Homo sapiens SLC5A3 (Sodium/myo-inositol cotransporter)

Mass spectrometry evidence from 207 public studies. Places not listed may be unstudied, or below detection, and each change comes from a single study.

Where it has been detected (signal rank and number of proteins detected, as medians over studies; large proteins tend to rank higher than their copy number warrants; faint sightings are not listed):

* anterior lens capsule	no. 410 of 5500 (1 study)
* lens capsule	no. 240 of 700 (2 studies, 160 to 330)
* brain organoids (Homo sapiens with Oropouche virus)	no. 1700 of 5200 (1 study)
* high-grade glioma	no. 1800 of 4600 (1 study)
* OV231 cells	no. 2300 of 7200 (1 study)
* BT-549 cells	no. 2400 of 7000 (1 study)
* SW480 cells	no. 2700 of 7400 (6 studies, 1400 to 3900)
* K029A cells	no. 2500 of 6300 (1 study)
* MIA PaCa-2 cells	no. 2600 of 6500 (6 studies, 1500 to 4200)
* retinal pigment epithelium	no. 2800 of 7100 (1 study)
* PC-3 cells	no. 2900 of 7200 (4 studies, 1600 to 3600)
* U-87 MG cells	no. 2600 of 5500 (2 studies, 1500 to 3800)
* IMR-90 cells	no. 3100 of 7500 (1 study)
* iPSC-derived astrocytes (Homo sapiens with JC polyomavirus)	no. 3100 of 7600 (1 study)
* LN-229 cells	no. 2000 of 2900 (1 study)
* A375 cells	no. 3000 of 6400 (8 studies, middle half 2400 to 4100)
* glioblastoma cells	no. 3200 of 7200 (3 studies, 1700 to 4600)
* monocyte-derived macrophages	no. 3000 of 5900 (3 studies, 1900 to 4600)
* articular chondrocytes	no. 3300 of 7200 (1 study)
* melanoma cells	no. 3500 of 7400 (1 study)
* CD4+ T cells	no. 3600 of 7700 (1 study)
* KYSE-270 cells	no. 3800 of 8300 (1 study)
* LNCaP cells	no. 3700 of 7600 (2 studies, 3300 to 4000)
* 1321N1 cells	no. 4500 of 11000 (1 study)
* 451Lu cells	no. 2700 of 4000 (1 study)
* OVCAR-3 cells	no. 4100 of 8700 (2 studies, 2500 to 5600)
* LX-2 cells	no. 3700 of 7300 (2 studies, 3700 to 3800)
* granulosa cells	no. 3300 of 5700 (1 study)
* SW1463 cells	no. 4100 of 8600 (1 study)
* OE33 cells	no. 3300 of 5500 (1 study)
* MDA-MB-231 cells	no. 3600 of 6400 (8 studies, middle half 3200 to 3900)
* GAMG cells	no. 3700 of 6600 (1 study)
* cerebral organoids	no. 3700 of 6600 (2 studies)
* HAP1 cells	no. 3800 of 7100 (3 studies, 3500 to 4800)
* Flp-In T-REx 293 cells	no. 4200 of 8300 (1 study)
* PSN1 cells	no. 4400 of 8900 (1 study)
* HCT116 cells	no. 4300 of 8300 (5 studies, 3800 to 5800)
* dermal fibroblasts	no. 3700 of 6100 (4 studies, 2600 to 4400)
* fibroblasts	no. 4200 of 7600 (1 study)
* COR-L24 cells	no. 4500 of 8500 (1 study)
* RKO cells	no. 3700 of 5900 (1 study)
* SW620 cells	no. 4300 of 7900 (1 study)
* NCI-H660 cells	no. 4700 of 9500 (1 study)
* N/TERT-1 keratinocytes	no. 4100 of 6900 (1 study)
* HT-1080 cells	no. 4600 of 8500 (2 studies, 4500 to 4700)
* PANC-1 cells	no. 4500 of 8400 (3 studies, 4500 to 5100)
* U2OS cells	no. 4200 of 7300 (6 studies, 2800 to 6800)
* A549 cells (Homo sapiens with Human adenovirus C serotype 5)	no. 3800 of 5600 (1 study)
* MV4-11 cells	no. 4600 of 8100 (2 studies, 3700 to 5400)
* induced pluripotent stem cells	no. 4800 of 8800 (2 studies, 4200 to 5300)
* A673 cells	no. 4100 of 6300 (1 study)
* SaOS-2 cells	no. 4300 of 7000 (1 study)
* LM2 cells	no. 4400 of 7400 (1 study)
* ARPE-19 cells	no. 4700 of 8300 (1 study)
* HT-29 cells	no. 5000 of 9400 (2 studies, 5000 to 5100)
* iPSC-derived neurons	no. 4500 of 7600 (2 studies, 4400 to 4700)
* HEK293T cells	no. 4200 of 6400 (5 studies, 3800 to 6600)
* T47D cells	no. 4300 of 6900 (1 study)
* NCI-H1568 cells	no. 4400 of 7200 (1 study)
* hTERT RPE-1 cells	no. 4600 of 7800 (2 studies, 4300 to 5000)
* MDA-MB-468 cells	no. 5500 of 11000 (1 study)
* SK-MEL-2 cells	no. 4300 of 6600 (1 study)
* HEK293 cells	no. 4600 of 7500 (9 studies, middle half 4100 to 5000)
* WM239A cells	no. 4500 of 7100 (1 study)
* DU145 cells	no. 4200 of 6000 (1 study)
* MCF10A cells	no. 4700 of 7200 (3 studies, 3700 to 5100)
* osteosarcoma cells	no. 4700 of 7100 (1 study)
* Huh7 cells	no. 5400 of 9200 (2 studies, 5100 to 5700)
* LP-1 cells	no. 5100 of 8100 (1 study)
* embryoid bodies	no. 5500 of 9500 (1 study)
* Ewing sarcoma cells	no. 4800 of 7300 (1 study)
* SNU-C5 cells (Homo sapiens with Escherichia coli)	no. 5400 of 9100 (1 study)
* JJN-3 cells	no. 5200 of 8400 (1 study)
* SNU-C5 cells	no. 5100 of 8000 (1 study)
* LPS141 cells	no. 4600 of 6600 (1 study)
* glioma stem cells	no. 4800 of 7000 (1 study)
* OV81.2 cells	no. 4800 of 7200 (1 study)
* MCF7 cells	no. 5000 of 7600 (7 studies, 1100 to 6000)
* lentoid bodies	no. 5400 of 8700 (1 study)
* HEK293 Flp-In cells	no. 5300 of 8400 (1 study)
* induced neurons	no. 5500 of 8700 (2 studies, 4200 to 6800)
* iPSC-derived dopaminergic neurons	no. 5600 of 8800 (1 study)
* ovarian tumor	no. 5700 of 8900 (1 study)
* D283 Med cells	no. 5900 of 9600 (1 study)
* Huh7 cells (Homo sapiens with Severe acute respiratory syndrome coronavirus 2)	no. 5200 of 7600 (1 study)
* iPSC-derived retinal pigment epithelium	no. 5200 of 7600 (1 study)
* BT-20 cells	no. 5400 of 8100 (1 study)
* SH-SY5Y cells	no. 5700 of 8400 (1 study)
* DLD-1 cells	no. 5900 of 8900 (3 studies, 4100 to 6400)
* LS180 cells	no. 6600 of 11000 (1 study)
* prefrontal cortex	no. 5900 of 8500 (1 study)
* embryonic stem cells	no. 6500 of 9300 (2 studies, 6300 to 6600)

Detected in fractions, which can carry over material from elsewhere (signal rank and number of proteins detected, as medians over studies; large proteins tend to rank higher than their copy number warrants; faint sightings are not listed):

* BJAB cells, cell surface	no. 140 of 940 (1 study)
* REH cells, cell surface	no. 230 of 2300 (1 study)
* T128 cells, cell surface	no. 280 of 2800 (1 study)
* SW480 cells, extracellular vesicles	no. 240 of 1600 (2 studies, 200 to 280)
* RS4;11 cells, cell surface	no. 320 of 2600 (1 study)
* MIA PaCa-2 cells, cell surface	no. 240 of 1300 (1 study)
* PANC-1 cells, cell surface	no. 270 of 1400 (1 study)
* B-ALL cell lines, cell surface	no. 190 of 750 (1 study)
* KOPN-8 cells, cell surface	no. 320 of 2100 (1 study)
* HFFF-TERT fibroblasts, cell surface	no. 310 of 1900 (2 studies, 260 to 360)
* ARPE-19 cells, extracellular vesicles	no. 300 of 1700 (1 study)
* ARPE-19 cells, early endosomes	no. 370 of 2600 (1 study)
* EBV B lymphoblastoid cells, cell surface	no. 410 of 2700 (1 study)
* PANC-1 cells, extracellular vesicles	no. 460 of 2500 (1 study)
* HaCaT cells, cell surface	no. 320 of 1100 (1 study)
* plasma cells, cell surface	no. 720 of 3500 (1 study)
* SEM cells, cell surface	no. 630 of 2400 (1 study)
* ARPE-19 cells, late endosomes	no. 650 of 2400 (1 study)
* neuroblastoma xenograft, plasma membrane	no. 1300 of 4500 (1 study)

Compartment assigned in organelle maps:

* plasma membrane	Flp-In 293 cells, U2OS cells, HEK293 cells, iNeurons

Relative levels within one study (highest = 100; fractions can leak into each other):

* pancreas cancer cell lines 100, central nervous system cancer cell lines 94, upper aerodigestive tract cancer cell lines 79, biliary tract cancer cell lines 79, down to autonomic ganglia cancer cell lines 36
* REH cells cell surface 100, EBV B lymphoblastoid cells cell surface 41, KOPN-8 cells cell surface 41, RS4;11 cells cell surface 27, down to BEL-1 cells cell surface 2
* SK-MEL-1 cells 100, SH-4 cells 37, A375 cells 34, SK-MEL-3 cells 22, down to RPMI-7951 cells 11
* NALM-16 cells 100, TALL-104 cells 93, COG-LL-317 cells 86, MOLT-16 cells 86, down to COG-LL-355h cells 37
* KYSE-270 cells 100, COR-L24 cells 67, SU.86.86 cells 25, TT cells 4
* MIA PaCa-2 cells 100, PANC-1 cells 15, HPAC cells 15, AsPC-1 cells 11, down to Panc 10.05 cells 1
* NOMO-1 cells 100, MOLM-16 cells 33, K562 cells 20

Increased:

* EBV infection (2 days) vs uninfected — primary B cells isolated from human peripheral blood and cultured — 4.6× (n=3)
* EBV infection (4 days) vs uninfected — primary B cells isolated from human peripheral blood and cultured — 9.2× (n=3)
* EBV infection (7 days) vs uninfected — primary B cells isolated from human peripheral blood and cultured — 7.3× (n=3)
* EBV infection (14 days) vs uninfected — primary B cells isolated from human peripheral blood and cultured — 7.6× (n=3)
* EBV infection (28 days) vs uninfected — primary B cells isolated from human peripheral blood and cultured — 8.5× (n=3)
* FBL knockdown vs scrambled control, 48 h — cultured human cells — 1.7× (n=3)
* embryoid body differentiation vs undifferentiated stem cells — embryoid bodies differentiated from human H9 embryonic stem cells vs human H9 embryonic stem cells — 1.6× (n=3)
* Alzheimer's disease (Braak 4-6) vs non-demented controls (Braak 0-3) — frontal cortex tissue homogenates from human donors — 1.6× (n=30)
* chronic heat stress 39 °C for 1 day vs 37 °C, wild type — human HEK293T cells — 1.7× (n=3)
* chronic heat stress 39 °C for 4 days vs 37 °C, wild type — human HEK293T cells — 1.7× (n=3)
* acetaminophen vs DMSO vehicle — human HepG2 hepatoma cells — 1.5× (n=3)
* testosterone, follistatin and myokine cocktail combined vs untreated — human embryonic stem cell-derived skeletal muscle myotubes (GENEA016 line) differentiated in culture — 2.6× (n=3)
* HCMV infection (72 h) vs mock, in wild-type cells — human HFF-1 foreskin fibroblasts — 1.7× (n=4)
* MG132 (from 2 h after infection) vs no MG132, in vaccinia virus infection at 12 h — human HFFF-TERT fibroblasts — 1.6× (n=3)
* day 7 of neuronal induction vs undifferentiated iPSCs — human iPSC-derived cells carrying doxycycline-inducible NGN2, cultured feeder-free — 3× (n=3)
* day 14 of neuronal induction vs undifferentiated iPSCs — human iPSC-derived cells carrying doxycycline-inducible NGN2, cultured feeder-free — 3× (n=3)
* LPS (24 h) vs unstimulated — human iPSC-derived macrophages (KOLF2 line) differentiated in culture — 2.4× (n=3)
* day 7 of neuronal differentiation vs undifferentiated iPSCs — human KOLF2.1J iPSCs differentiated into neurons in culture — 2.2× (n=5)
* day 28 of neuronal differentiation vs undifferentiated iPSCs — human KOLF2.1J iPSCs differentiated into neurons in culture — 2.6× (n=5)
* day 4 of differentiation vs day 0 iPSCs — human Ff-I01 iPSCs differentiated into hepatocyte-like cells in 2D culture — 1.9× (n=2)
* day 7 of differentiation vs day 0 iPSCs — human Ff-I01 iPSCs differentiated into hepatocyte-like cells in 2D culture — 2.5× (n=3)
* day 9 of differentiation vs day 0 iPSCs — human Ff-I01 iPSCs differentiated into hepatocyte-like cells in 2D culture — 1.7× (n=3)
* day 13 of differentiation vs day 0 iPSCs — human Ff-I01 iPSCs differentiated into hepatocyte-like cells in 2D culture — 2.4× (n=3); this study has 2 more such comparisons
* pitavastatin (24 h) vs DMSO, in BRAF-inhibitor resistant cells — human K029A melanoma cells — 1.5× (n=3)
* chronic BRAF-inhibitor resistant vs parental, both DMSO-treated — human K029A melanoma cells — 4.7× (n=3)
* pitavastatin (24 h) vs DMSO, in LacZ-expressing cells — chronically BRAF-inhibitor adapted human K029A melanoma cells — 1.5× (n=3)
* ATP6V1E1 knockdown vs non-targeting control — lysosomes isolated by Lyso-IP from human K562 CRISPRi cells (total lysosomal extract) — 2.3× (n=3)
* differentiation day 1 (24 h) vs proliferating myoblasts (day -1) — immortalized human KM155C25 skeletal muscle satellite cells — 4.8× (n=3)
* differentiation day 2 (48 h) vs proliferating myoblasts (day -1) — immortalized human KM155C25 skeletal muscle satellite cells — 2.6× (n=3)
* differentiation day 3 (72 h) vs proliferating myoblasts (day -1) — immortalized human KM155C25 skeletal muscle satellite cells — 1.4× (n=3)
* tamoxifen-resistant (TAMR) cells with 4-hydroxytamoxifen vs parental cells in normal medium — human MCF7 breast cancer cells — 1.7× (n=3)
* cisplatin-resistant vs cisplatin-sensitive — human MDA-MB-231 triple-negative breast cancer cells — 1.8× (n=3)
* doxycycline-induced EWSR1-FLI1 knockdown vs untreated — human MHH-ES-1 Ewing sarcoma cells with doxycycline-inducible EWSR1-FLI1 shRNA — 4.9× (n=3)
* CAF-induced MDSC vs immature dendritic cells — monocyte-derived myeloid cells from healthy human blood donors — quantified only in CAF-induced MDSC (n=3)
* EZH2 inhibitor vs DMSO — human OCI-Ly7 diffuse large B cell lymphoma cells — 1.6× (n=4)
* re-adherent cells vs spheroids — human epithelial ovarian cancer cells — 1.5× (n=3)
* RMC-7977 (168 h) vs DMSO — human PANC-1 pancreatic cancer cells — 1.7× (n=3)
* 500 nM brequinar (24 h) vs DMSO — human PaTu-8902 pancreatic cancer cells — 1.8× (n=3)
* 5 uM brequinar (24 h) vs DMSO — human PaTu-8902 pancreatic cancer cells — 2.4× (n=3)
* 500 nM brequinar (7 days) vs DMSO — human PaTu-8902 pancreatic cancer cells — 2.7× (n=3)
* 5 uM brequinar (7 days) vs DMSO — human PaTu-8902 pancreatic cancer cells — 1.4× (n=3)
* 500 nM brequinar (24 h) vs DMSO — human PaTu-8988T pancreatic cancer cells — 1.6× (n=3)
* 5 uM brequinar (24 h) vs DMSO — human PaTu-8988T pancreatic cancer cells — 2.4× (n=3)
* miR-497-5p mimic vs negative control mimic — human SW480 colorectal cancer cells — 1.7× (n=3)
* chloroquine vs untreated — small extracellular vesicles from human triple-negative breast cancer cells — 1.5× (n=3)
* chloroquine vs untreated, both in MAP1LC3B knockout — small extracellular vesicles from human triple-negative breast cancer cells — 1.4× (n=2)
* TBXT-inhibiting DARPin D4 vs control DARPin E3_5, both with non-targeting sgRNA — human UM-Chor1 chordoma cells expressing Cas9 — 2.9× (n=3)
* TBXT-inhibiting DARPin D4 vs control DARPin E3_5, both with IGFBP3 knockout — human UM-Chor1 chordoma cells expressing Cas9 — 2.1× (n=3)

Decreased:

* LPS (24 h) vs untreated — differentiated polarized monolayers of human ARPE-19 cells — 1.8× (n=3)
* prototypic OROV BeAn infection vs mock — brain organoids derived from human induced pluripotent stem cells — 4.8× (n=3)
* novel reassortant OROV infection vs mock — brain organoids derived from human induced pluripotent stem cells — 3.7× (n=3)
* TGFB1 (10 ng/mL, 48 h) vs untreated — human HCCLM3 hepatocellular carcinoma cells — quantified only in untreated (n=3)
* BRG1 knockout after 8 months vs early time point — human HCT116 colorectal cancer cells — 1.3× (n=2)
* hypoxia (1% O2, 1 week) vs normoxia (21% O2) — human HEK293 wild-type cells — 1.6× (n=3)
* DMAC1 knockout vs wild type — human HEK293T cells — 1.6× (n=3)
* FOXRED1 knockout vs wild type — human HEK293T cells — 1.6× (n=3)
* NDUFAF4 knockout vs wild type — human HEK293T cells — 1.6× (n=3)
* day 1 vs day 0 of neuronal differentiation — H9 human embryonic stem cells differentiating into induced neurons by NGN2 induction — 1.4× (n=2)
* day 2 vs day 0 of neuronal differentiation — H9 human embryonic stem cells differentiating into induced neurons by NGN2 induction — 1.9× (n=2)
* day 4 vs day 0 of neuronal differentiation — H9 human embryonic stem cells differentiating into induced neurons by NGN2 induction — 5.4× (n=2)
* day 6 vs day 0 of neuronal differentiation — H9 human embryonic stem cells differentiating into induced neurons by NGN2 induction — 5× (n=2); this study has 3 more such comparisons
* iPSC 201B7 vs parental dermal fibroblasts — human induced pluripotent stem cells 201B7 vs human dermal fibroblasts HDF1388 in culture — 2.6× (n=3)
* iPSC-derived endothelial cells (day 21) vs undifferentiated iPSCs — human iPSC-derived endothelial cells vs human induced pluripotent stem cells — quantified only in iPSC (n=3)
* day 3 of neuronal differentiation vs undifferentiated iPSCs — human KOLF2.1J iPSCs differentiated into neurons in culture — 2.9× (n=5)
* activation for 18 h vs unstimulated — human Jurkat T cells — 2.5× (n=3)
* pitavastatin plus GGPP vs pitavastatin alone, in BRAF-inhibitor resistant cells — human K029A melanoma cells — 1.9× (n=3)
* 10 nM R1881 vs ethanol vehicle — human LNCaP cells grown in charcoal-stripped serum medium — 2.1× (n=3)
* CL1-5 cell line vs CL1-0 cell line — membrane proteins from human lung adenocarcinoma cell lines — 2.2× (n=3)
* IFNγ (250 U/ml, 48 h) vs untreated — human MD55A3 melanoma cells — quantified only in Untreated (n=2)
* palbociclib (24 h) vs DMSO — human MM.1S multiple myeloma cells — 1.8× (n=2)
* YKL-06-102 (24 h) vs DMSO — human MM.1S multiple myeloma cells — 2× (n=2)
* 100 nM crenolanib vs DMSO control — extracellular vesicles secreted by human MOLM-14 acute myeloid leukemia cells — 1.5× (n=3)
* 10 nM crenolanib plus 50 nM HPI-1 vs DMSO control — extracellular vesicles secreted by human MOLM-14 acute myeloid leukemia cells — 1.4× (n=3)
* extracellular ORF8 (12 h) vs mock — human monocyte-derived M1 macrophages (M-CSF differentiated, then LPS and IFN-γ for 2 days) — 1.8× (n=3)
* triciribine (24 h) vs DMSO (24 h) — human P12-ICHIKAWA T-cell acute lymphoblastic leukemia cells — 1.3× (n=4)
* compound T (48 h) vs DMSO — human PC3 cells — 1.7× (n=3)
* day 8 vs day 0 of neuronal induction, 2D culture — human ReNcell neural stem cells differentiated into neurons — 1.6× (n=2)
* day 18 vs day 0 of neuronal induction, 2D culture — human ReNcell neural stem cells differentiated into neurons — 3.6× (n=2)
* 10 µM TBBPA vs DMSO (4 days) — in vitro differentiated human SGBS adipocytes — 2.1× (n=4)
* 10 µM TCBPA vs DMSO (4 days) — in vitro differentiated human SGBS adipocytes — 1.9× (n=4)
* 10 µM TBBPA vs DMSO (8 days) — in vitro differentiated human SGBS adipocytes — 2.4× (n=4)
* 10 µM TCBPA vs DMSO (8 days) — in vitro differentiated human SGBS adipocytes — 2.3× (n=4)
* differentiation for 10 days vs undifferentiated, wild type — human SH-SY5Y neuroblastoma cells — 2.8× (n=3)
* 10 µM ALGERNON (72 h) vs untreated — human U251 glioblastoma cells — 2× (n=3)
* temozolomide for 3 days vs untreated — human U251 glioblastoma cells under continuous temozolomide treatment — 1.8× (n=5)
* temozolomide for 6 days vs untreated — human U251 glioblastoma cells under continuous temozolomide treatment — 2.5× (n=5)

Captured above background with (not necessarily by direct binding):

* wild-type KRAS PhastID pull-down vs no-bait control — PhastID proximity-labeling streptavidin pull-downs from human A549 cells — quantified only in KRAS WT bait (n=3)
* KRAS G12C PhastID pull-down vs no-bait control — PhastID proximity-labeling streptavidin pull-downs from human A549 cells — quantified only in KRAS G12C bait (n=3)
* KRAS G12D PhastID pull-down vs no-bait control — PhastID proximity-labeling streptavidin pull-downs from human A549 cells — quantified only in KRAS G12D bait (n=3)
* KRAS G12V PhastID pull-down vs no-bait control — PhastID proximity-labeling streptavidin pull-downs from human A549 cells — quantified only in KRAS G12V bait (n=3)
* CD9-TurboID vs cytosolic TurboID, 30 min biotin — streptavidin pull-downs of biotinylated proteins from CD9-knockout human A549 lung epithelial cells — quantified only in CD9 uninfected 30 min (n=3)
* CD9-TurboID vs cytosolic TurboID, 60 min biotin — streptavidin pull-downs of biotinylated proteins from CD9-knockout human A549 lung epithelial cells — quantified only in CD9 uninfected 60 min (n=3)
* CD9-TurboID vs cytosolic TurboID, 240 min biotin — streptavidin pull-downs of biotinylated proteins from CD9-knockout human A549 lung epithelial cells — quantified only in CD9 uninfected 240 min (n=3)
* biotin vs no biotin in MyrPalm-BirA* cells — streptavidin pull-downs from human cells expressing MyrPalm-BirA* — quantified only in MyrPalm plus biotin (n=4)
* MyrPalm-BirA* with biotin vs non-targeted BirA* — streptavidin pull-downs from human cells expressing MyrPalm-BirA* vs streptavidin pull-downs from human cells expressing BirA* — quantified only in MyrPalm plus biotin (n=3)
* biotin vs no biotin in MyrPalm-BirA* cells — streptavidin pull-downs from sucrose-gradient fractions of human cells expressing MyrPalm-BirA* — quantified only in MyrPalm plus biotin (n=3)
* MyrPalm-BirA* with biotin vs non-targeted BirA* — streptavidin pull-downs from sucrose-gradient fractions of human cells expressing MyrPalm-BirA* vs streptavidin pull-downs from sucrose-gradient fractions of human cells expressing BirA* — quantified only in MyrPalm plus biotin (n=2)
* Kir2.1 wild-type BioID vs transmembrane control BioID — BirA*-FLAG bait BioID streptavidin pull-downs from human Flp-In T-REx 293 cells — 8× (n=3)
* LYN-miniTurbo pull-down vs GFP-miniTurbo, both DMSO — streptavidin pull-downs of miniTurbo proximity labelling in human Flp-In T-REx 293 cells — 9.5× (n=3)
* biotinylated glycoproteins vs non-biotinylated background, parental cells — cell surface of human 293T cells — 91× (n=4)
* biotinylated glycoproteins vs non-biotinylated background, TECPR2 mutant cells — cell surface of human 293T cells — 55× (n=4)
* with hydroxylamine vs without hydroxylamine — acyl-biotin exchange pull-downs from human HEK293T cells — quantified only in with hydroxylamine (n=2)
* endocytosed biotinylated capture vs control capture, hypoxia — streptavidin pull-downs from patient-derived glioblastoma culture U3047MG — quantified only in Endocytosed hypoxia (n=3)
* surface-biotinylated capture vs control capture, normoxia — streptavidin pull-downs from human U87MG glioma cells — quantified only in Surface normoxia (n=3)
* surface-biotinylated capture vs control capture, hypoxia — streptavidin pull-downs from human U87MG glioma cells — 5.5× (n=3)
* endocytosed biotinylated capture vs control capture, normoxia — streptavidin pull-downs from human U87MG glioma cells — quantified only in Endocytosed normoxia (n=3)
* endocytosed biotinylated capture vs control capture, hypoxia — streptavidin pull-downs from human U87MG glioma cells — 7.2× (n=3)

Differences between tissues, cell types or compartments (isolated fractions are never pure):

* membrane/organelle fraction vs cytosol, resting cells — Homo sapiens CD4+ T cells — 5.7× higher (n=3)
* isolated cerebral vessels vs bulk cortical tissue — cortical brain tissue of healthy adult humans — 4.5× higher (n=4)
* 100,000 g pellet vs 10,000 g pellet — extracellular vesicles from conditioned medium of human Jurkat cells — 1.9× higher (n=3)
* MoVes vs small EVs — extracellular vesicles from human MDA-MB-231 breast cancer cells — 1.6× higher (n=3)
* small extracellular vesicles vs cell lysate — human SW620 colorectal cancer cells — 12× higher (n=3)

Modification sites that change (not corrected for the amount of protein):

* K290 ubiquitination (GlyGly-Lys) (P53794): SARS-CoV-2 infection (24 h) vs mock — human A549-ACE2 cells — quantified only in SARS-CoV-2 24 h (n=4)
* S618 phosphorylation (P53794): 30 min anti-IgM stimulation vs unstimulated, both with DMSO solvent — human BL-2 Burkitt lymphoma cells — 1.4× higher (n=2)